Vacuolar protein sorting-associated protein 11 homolog (Vps11), Rattus norvegicus

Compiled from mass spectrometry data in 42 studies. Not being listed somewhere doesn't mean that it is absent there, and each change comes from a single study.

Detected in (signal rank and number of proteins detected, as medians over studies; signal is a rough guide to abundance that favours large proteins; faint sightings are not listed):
bone marrow mesenchymal stromal cells  rank 930 of 7300 (1 study)
neurointermediate lobe of pituitary  rank 1200 of 7400 (2 studies, 1100 to 1300)
NR8383 cells  rank 1200 of 6000 (1 study)
INS-1E cells  rank 1700 of 10000 (1 study)
spinal cord  rank 1600 of 6900 (2 studies, 1500 to 1600)
oligodendrocyte precursor cells  rank 1100 of 3400 (1 study)
cerebellar white matter  rank 1500 of 4900 (1 study)
frontal cortex  rank 1700 of 5800 (2 studies, 1300 to 2200)
cerebellum molecular layer  rank 1700 of 5100 (1 study)
medial prefrontal cortex  rank 1700 of 4500 (1 study)
cortical neurons  rank 1800 of 4700 (1 study)
Sertoli cells  rank 2100 of 4400 (1 study)
hippocampus  rank 2400 of 5600 (5 studies, 2100 to 2900)
cardiac fibroblasts  rank 1800 of 2800 (1 study)
kidney  rank 2900 of 7300 (3 studies, 2800 to 3400)
medial amygdala  rank 2300 of 4500 (1 study)
heart  rank 2800 of 6400 (3 studies, 2400 to 2800)
spermatocytes  rank 2300 of 4300 (1 study)
trigeminal ganglion  rank 2400 of 4800 (1 study)
prostate  rank 2200 of 3900 (1 study)
cerebral cortex  rank 2300 of 3900 (1 study)
lung  rank 3200 of 7600 (2 studies, 3000 to 3300)
cultured neuronal cells  rank 2900 of 6300 (1 study)
liver  rank 2300 of 4100 (4 studies, 1600 to 2800)
R28 cells  rank 2400 of 4200 (1 study)
right atrium  rank 2900 of 5700 (1 study)
left ventricle  rank 2800 of 5400 (1 study)
glomerulus  rank 3100 of 6200 (1 study)
right ventricle  rank 2900 of 5300 (1 study)
kidney tubules  rank 3100 of 5900 (1 study)
testis  rank 3000 of 5600 (1 study)
left atrium  rank 3100 of 5600 (1 study)
submandibular gland  rank 2800 of 4700 (1 study)
INS-1 cells  rank 2900 of 5000 (1 study)
spermatids  rank 2700 of 4200 (1 study)
cardiomyocytes  rank 3300 of 5500 (1 study)
primitive heart tube  rank 3900 of 7100 (1 study)
nucleus accumbens  rank 3600 of 5900 (2 studies, 2400 to 4800)
heart primordium  rank 4100 of 7200 (1 study)

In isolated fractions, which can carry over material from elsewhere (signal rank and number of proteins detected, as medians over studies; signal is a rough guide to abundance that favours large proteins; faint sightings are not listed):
INS-1E cells, membranes  rank 970 of 9300 (1 study)
brain, synaptic vesicles  rank 640 of 3200 (1 study)
frontal cortex, synaptosomes  rank 1300 of 6700 (1 study)
INS-1E cells, nucleus  rank 2500 of 9300 (1 study)

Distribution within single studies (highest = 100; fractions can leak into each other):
fractions of INS-1E cells: membranes 100, whole 50, cytoplasm 31, nucleus 28

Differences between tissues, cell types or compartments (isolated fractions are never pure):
cytoplasm vs total lysate [Rattus norvegicus INS-1E cells]: 2.2x lower (n=3)
membrane fraction vs total lysate [Rattus norvegicus INS-1E cells]: 1.6x higher (n=3)
nucleus vs total lysate [Rattus norvegicus INS-1E cells]: 1.8x lower (n=3)